Q31266, MHC class I RT1.Aw3 protein, Rattus norvegicus

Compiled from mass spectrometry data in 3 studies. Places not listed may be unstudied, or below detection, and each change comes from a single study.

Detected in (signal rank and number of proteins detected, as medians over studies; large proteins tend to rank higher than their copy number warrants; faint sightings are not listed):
R28 cells: no. 730 of 4200 (1 study)
liver microtissues: no. 610 of 880 (1 study)
heart: no. 4100 of 6700 (1 study)